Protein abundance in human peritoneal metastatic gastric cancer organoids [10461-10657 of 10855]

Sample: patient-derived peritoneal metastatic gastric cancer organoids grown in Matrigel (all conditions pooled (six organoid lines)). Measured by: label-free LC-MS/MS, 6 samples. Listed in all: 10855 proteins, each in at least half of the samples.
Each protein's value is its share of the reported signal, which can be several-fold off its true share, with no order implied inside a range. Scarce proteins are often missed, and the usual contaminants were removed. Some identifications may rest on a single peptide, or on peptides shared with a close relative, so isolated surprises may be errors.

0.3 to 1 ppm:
ACBD7 – Acyl-CoA-binding domain-containing protein 7 [Q8N6N7]
ACER2 – Alkaline ceramidase 2 [Q5QJU3]
ADPRM – Manganese-dependent ADP-ribose/CDP-alcohol diphosphatase [Q3LIE5]
AMN – Protein amnionless [Q9BXJ7]
ANKRD18A – Ankyrin repeat domain-containing protein 18A [Q8IVF6]
APH1B – Gamma-secretase subunit APH-1B [Q8WW43]
ARHGEF26 – Rho guanine nucleotide exchange factor 26 [Q96DR7]
ARL4A – ADP-ribosylation factor-like protein 4A [P40617]
ARMCX4 – Armadillo repeat-containing X-linked protein 4 [Q5H9R4]
ASB13 – Ankyrin repeat and SOCS box protein 13 [Q8WXK3]
ATF7IP2 – Activating transcription factor 7-interacting protein 2 [Q5U623]
ATG16L2 – Protein Atg16l2 [Q8NAA4]
ATPSCKMT – ATP synthase subunit C lysine N-methyltransferase [Q6P4H8]
AXIN2 – Axin-2 [Q9Y2T1]
B4GALT2 – Beta-1,4-galactosyltransferase 2 [O60909]
BAMBI – BMP and activin membrane-bound inhibitor homolog [Q13145]
BCL6 – B-cell lymphoma 6 protein [P41182]
BHLHE41 – Class E basic helix-loop-helix protein 41 [Q9C0J9]
BLNK – B-cell linker protein [Q8WV28]
BTG1 – Protein BTG1 [P62324]
BTN3A2 – Butyrophilin subfamily 3 member A2 [P78410]
C12orf57 – Protein C10 [Q99622]
C2orf42 – Uncharacterized protein C2orf42 [Q9NWW7]
C9orf152 – Uncharacterized protein C9orf152 [Q5JTZ5]
CACNA2D2 – Voltage-dependent calcium channel subunit alpha-2/delta-2 [Q9NY47]
CAMKK1 – Calcium/calmodulin-dependent protein kinase kinase 1 [Q8N5S9]
CASTOR1 – Cytosolic arginine sensor for mTORC1 subunit 1 [Q8WTX7]
CBX7 – Chromobox protein homolog 7 [O95931]
CCDC112 – Coiled-coil domain-containing protein 112 [Q8NEF3]
CCDC57 – Coiled-coil domain-containing protein 57 [Q2TAC2]
CD302 – CD302 antigen [Q8IX05]
CELSR2 – Cadherin EGF LAG seven-pass G-type receptor 2 [Q9HCU4]
CENPW – Centromere protein W [Q5EE01]
CHST15 – Carbohydrate sulfotransferase 15 [Q7LFX5]
COL9A1 – Collagen alpha-1(IX) chain [P20849]
CORO7 – Coronin-7 [P57737]
CPNE7 – Copine-7 [Q9UBL6]
CPT1C – Palmitoyl thioesterase CPT1C [Q8TCG5]
CSRNP3 – Cysteine/serine-rich nuclear protein 3 [Q8WYN3]
CXCL10 – C-X-C motif chemokine 10 [P02778]
DCAF8L2 – DDB1- and CUL4-associated factor 8-like protein 2 [P0C7V8]
DCN – Decorin [P07585]
DEPDC1 – DEP domain-containing protein 1A [Q5TB30]
DOCK10 – Dedicator of cytokinesis protein 10 [Q96BY6]
DSCAML1 – Cell adhesion molecule DSCAML1 [Q8TD84]
DTX3 – Probable E3 ubiquitin-protein ligase DTX3 [Q8N9I9]
ELOVL6 – Very long chain fatty acid elongase 6 [Q9H5J4]
EMILIN1 – EMILIN-1 [Q9Y6C2]
ENPP3 – Ectonucleotide pyrophosphatase/phosphodiesterase family member 3 [O14638]
ERVMER34-1 – Endogenous retroviral envelope protein HEMO [Q9H9K5]
ESR1 – Estrogen receptor [P03372]
EXOC3L4 – Exocyst complex component 3-like protein 4 [Q17RC7]
FAM170A – Protein FAM170A [A1A519]
FAM53B – Protein FAM53B [Q14153]
FANCE – Fanconi anemia group E protein [Q9HB96]
FBXL14 – F-box/LRR-repeat protein 14 [Q8N1E6]
FBXW7 – F-box/WD repeat-containing protein 7 [Q969H0]
FCAMR – High affinity immunoglobulin alpha and immunoglobulin mu Fc receptor [Q8WWV6]
FCHO1 – F-BAR domain only protein 1 [O14526]
FER1L5 – Fer-1-like protein 5 [A0AVI2]
FGD2 – FYVE, RhoGEF and PH domain-containing protein 2 [Q7Z6J4]
FNIP2 – Folliculin-interacting protein 2 [Q9P278]
FOXD2 – Forkhead box protein D2 [O60548]
FOXN3 – Forkhead box protein N3 [O00409]
FSTL1 – Follistatin-related protein 1 [Q12841]
GLB1L – Beta-galactosidase-1-like protein [Q6UWU2]
GLI2 – Zinc finger protein GLI2 [P10070]
GNB5 – Guanine nucleotide-binding protein subunit beta-5 [O14775]
GREM2 – Gremlin-2 [Q9H772]
GRHL3 – Grainyhead-like protein 3 homolog [Q8TE85]
GTDC1 – tRNA-queuosine alpha-mannosyltransferase [Q4AE62]
GUCY1B1 – Guanylate cyclase soluble subunit beta-1 [Q02153]
IFI6 – Interferon alpha-inducible protein 6 [P09912]
IL1RL1 – Interleukin-1 receptor-like 1 [Q01638]
INPP5E – Phosphatidylinositol polyphosphate 5-phosphatase type IV [Q9NRR6]
ITGA7 – Integrin alpha-7 [Q13683]
JPH4 – Junctophilin-4 [Q96JJ6]
KCNH1 – Voltage-gated delayed rectifier potassium channel KCNH1 [O95259]
KIAA0586 – Protein TALPID3 [Q9BVV6]
KIAA1549L – UPF0606 protein KIAA1549L [Q6ZVL6]
KIAA1586 – E3 SUMO-protein ligase KIAA1586 [Q9HCI6]
KIZ – Centrosomal protein kizuna [Q2M2Z5]
KLF2 – Krueppel-like factor 2 [Q9Y5W3]
KLHDC9 – Kelch domain-containing protein 9 [Q8NEP7]
KLHL23 – Kelch-like protein 23 [Q8NBE8]
MAPK11 – Mitogen-activated protein kinase 11 [Q15759]
MATN1 – Matrilin-1 [P21941]
MDM1 – Nuclear protein MDM1 [Q8TC05]
MEGF6 – Multiple epidermal growth factor-like domains protein 6 [O75095]
METTL22 – Methyltransferase-like protein 22 [Q9BUU2]
METTL4 – N(6)-adenine-specific methyltransferase METTL4 [Q8N3J2]
MEX3A – RNA-binding protein MEX3A [A1L020]
MPO – Myeloperoxidase [P05164]
MPV17L – Mpv17-like protein [Q2QL34]
NCCRP1 – F-box only protein 50 [Q6ZVX7]
NES – Nestin [P48681]
NETO2 – Neuropilin and tolloid-like protein 2 [Q8NC67]
NLK – Serine/threonine-protein kinase NLK [Q9UBE8]
PARP3 – Protein mono-ADP-ribosyltransferase PARP3 [Q9Y6F1]
PARPBP – PCNA-interacting partner [Q9NWS1]
PBX3 – Pre-B-cell leukemia transcription factor 3 [P40426]
PCDH18 – Protocadherin-18 [Q9HCL0]
PGAM4 – Probable phosphoglycerate mutase 4 [Q8N0Y7]
PHC1 – Polyhomeotic-like protein 1 [P78364]
PIK3R3 – Phosphatidylinositol 3-kinase regulatory subunit gamma [Q92569]
PLAGL2 – Zinc finger protein PLAGL2 [Q9UPG8]
PLK4 – Serine/threonine-protein kinase PLK4 [O00444]
PRAME – Melanoma antigen preferentially expressed in tumors [P78395]
PRAMEF17 – PRAME family member 17 [Q5VTA0]
PRAP1 – Proline-rich acidic protein 1 [Q96NZ9]
PRR3 – Proline-rich protein 3 [P79522]
PRRX2 – Paired mesoderm homeobox protein 2 [Q99811]
PSKH1 – Serine/threonine-protein kinase H1 [P11801]
PTH1R – Parathyroid hormone/parathyroid hormone-related peptide receptor [Q03431]
PYURF – Protein preY, mitochondrial [Q96I23]
RAB40B – Ras-related protein Rab-40B [Q12829]
REX1BD – Required for excision 1-B domain-containing protein [Q96EN9]
RFXANK – DNA-binding protein RFXANK [O14593]
RNF111 – E3 ubiquitin-protein ligase Arkadia [Q6ZNA4]
RNF130 – E3 ubiquitin-protein ligase RNF130 [Q86XS8]
RNF166 – E3 ubiquitin-protein ligase RNF166 [Q96A37]
RNFT2 – E3 ubiquitin-protein ligase RNFT2 [Q96EX2]
RRAGB – Ras-related GTP-binding protein B [Q5VZM2]
RTN1 – Reticulon-1 [Q16799]
RWDD2A – RWD domain-containing protein 2A [Q9UIY3]
RWDD3 – RWD domain-containing protein 3 [Q9Y3V2]
SAT1 – Diamine acetyltransferase 1 [P21673]
SDK1 – Protein sidekick-1 [Q7Z5N4]
SEMA6A – Semaphorin-6A [Q9H2E6]
SESN3 – Sestrin-3 [P58005]
SGCB – Beta-sarcoglycan [Q16585]
SHROOM2 – Protein Shroom2 [Q13796]
SIX5 – Homeobox protein SIX5 [Q8N196]
SLC10A3 – P3 protein [P09131]
SLC10A5 – Sodium/bile acid cotransporter 5 [Q5PT55]
SLC1A3 – Excitatory amino acid transporter 1 [P43003]
SLC36A1 – Proton-coupled amino acid transporter 1 [Q7Z2H8]
SLC39A1 – Zinc transporter ZIP1 [Q9NY26]
SLC41A1 – Solute carrier family 41 member 1 [Q8IVJ1]
SLC9A4 – Sodium/hydrogen exchanger 4 [Q6AI14]
SLCO3A1 – Solute carrier organic anion transporter family member 3A1 [Q9UIG8]
SLIT1 – Slit homolog 1 protein [O75093]
SLIT2 – Slit homolog 2 protein [O94813]
SOX12 – Transcription factor SOX-12 [O15370]
SP4 – Transcription factor Sp4 [Q02446]
SPRTN – DNA-dependent metalloprotease SPRTN [Q9H040]
SS18 – Protein SSXT [Q15532]
STEAP1B – STEAP family member 1B [Q6NZ63]
STK33 – Serine/threonine-protein kinase 33 [Q9BYT3]
TCEA2 – Transcription elongation factor A protein 2 [Q15560]
TCEA3 – Transcription elongation factor A protein 3 [O75764]
TEDC2 – Tubulin epsilon and delta complex protein 2 [Q7L2K0]
TESK2 – Dual specificity testis-specific protein kinase 2 [Q96S53]
TFDP2 – Transcription factor Dp-2 [Q14188]
TGFB2 – Transforming growth factor beta-2 proprotein [P61812]
TIGD5 – Tigger transposable element-derived protein 5 [Q53EQ6]
TIRAP – Toll/interleukin-1 receptor domain-containing adapter protein [P58753]
TLR3 – Toll-like receptor 3 [O15455]
TM2D1 – TM2 domain-containing protein 1 [Q9BX74]
TMPRSS3 – Transmembrane protease serine 3 [P57727]
TRDMT1 – tRNA (cytosine(38)-C(5))-methyltransferase [O14717]
TRIB3 – Tribbles homolog 3 [Q96RU7]
UFSP1 – Ufm1-specific protease 1 [Q6NVU6]
UNC5B – Netrin receptor UNC5B [Q8IZJ1]
UNC5CL – UNC5C-like protein [Q8IV45]
UNKL – Putative E3 ubiquitin-protein ligase UNKL [Q9H9P5]
USB1 – U6 snRNA phosphodiesterase 1 [Q9BQ65]
USP21 – Ubiquitin carboxyl-terminal hydrolase 21 [Q9UK80]
USP31 – Ubiquitin carboxyl-terminal hydrolase 31 [Q70CQ4]
USP35 – Ubiquitin carboxyl-terminal hydrolase 35 [Q9P2H5]
VASH1 – Tubulinyl-Tyr carboxypeptidase 1 [Q7L8A9]
VCAM1 – Vascular cell adhesion protein 1 [P19320]
VWF – von Willebrand factor [P04275]
ZBED3 – Zinc finger BED domain-containing protein 3 [Q96IU2]
ZBTB44 – Zinc finger and BTB domain-containing protein 44 [Q8NCP5]
ZBTB45 – Zinc finger and BTB domain-containing protein 45 [Q96K62]
ZCCHC14 – Zinc finger CCHC domain-containing protein 14 [Q8WYQ9]
ZCCHC24 – Zinc finger CCHC domain-containing protein 24 [Q8N2G6]
ZFP2 – Zinc finger protein ZFP2 [Q6ZN57]
ZNF154 – Zinc finger protein 154 [Q13106]
ZNF16 – Zinc finger protein 16 [P17020]
ZNF32 – Zinc finger protein 32 [P17041]
ZNF320 – Zinc finger protein 320 [A2RRD8]
ZNF485 – Zinc finger protein 485 [Q8NCK3]
ZNF513 – Zinc finger protein 513 [Q8N8E2]
ZNF623 – Zinc finger protein 623 [O75123]
ZNF624 – Zinc finger protein 624 [Q9P2J8]
ZNF669 – Zinc finger protein 669 [Q96BR6]
ZNF684 – Zinc finger protein 684 [Q5T5D7]
ZNF688 – Zinc finger protein 688 [P0C7X2]
ZNF692 – Zinc finger protein 692 [Q9BU19]
ZNF696 – Zinc finger protein 696 [Q9H7X3]
ZNF70 – Zinc finger protein 70 [Q9UC06]
ZNF707 – Zinc finger protein 707 [Q96C28]
ZNF816 – Zinc finger protein 816 [Q0VGE8]
ZRANB3 – DNA annealing helicase and endonuclease ZRANB3 [Q5FWF4]
ZSCAN31 – Zinc finger and SCAN domain-containing protein 31 [Q96LW9]